Title: 5565051, 26S protease regulatory subunit S10b in Aedes aegypti

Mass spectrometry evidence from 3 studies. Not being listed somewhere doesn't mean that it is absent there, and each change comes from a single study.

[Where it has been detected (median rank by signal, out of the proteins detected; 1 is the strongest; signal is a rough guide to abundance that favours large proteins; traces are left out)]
Aag-2 cells (Aedes aegypti with Chikungunya virus) | #120 of 1300 (1 study)
Aag-2 cells | #180 of 1400 (1 study)
embryo (Aedes aegypti with Wolbachia pipientis) | #200 of 1000 (1 study)
testis (Aedes aegypti with Wolbachia pipientis) | #520 of 2400 (1 study)
larva | #530 of 860 (1 study)